## PF3D7_1306400 – 26S protease regulatory subunit 10B, putative, Plasmodium falciparum

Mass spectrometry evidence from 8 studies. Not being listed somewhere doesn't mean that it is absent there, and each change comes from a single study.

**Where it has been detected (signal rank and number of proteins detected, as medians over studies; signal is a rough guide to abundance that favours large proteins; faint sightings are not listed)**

asexual blood stage (Plasmodium falciparum with Homo sapiens) [rank 410 of 5900 (1 study)]
cultured cells [rank 350 of 3500 (3 studies, 210 to 420)]
stage V gametocytes [rank 400 of 2300 (1 study)]
cultured cells (Plasmodium falciparum with Homo sapiens) [rank 750 of 2500 (1 study)]
gametocytes [rank 1200 of 4300 (1 study)]

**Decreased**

GID2 knockout vs wild type — Plasmodium falciparum parasites in cultured human red blood cells, whole cell lysate — 1.7× (n=5)

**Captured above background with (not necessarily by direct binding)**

probe 1590 pull-down vs DMSO control — probe pull-downs from saponin-freed Plasmodium falciparum 3D7 blood-stage parasites — quantified only in probe 1590 (n=3)
probe 1591 pull-down vs DMSO control — probe pull-downs from saponin-freed Plasmodium falciparum 3D7 blood-stage parasites — quantified only in probe 1591 (n=3)
PfSAMS-GFP-BirA pull-down vs wild-type NF54 control pull-down — streptavidin pull-downs from schizont-stage Plasmodium falciparum NF54 parasites cultured in human erythrocytes — 3× (n=3)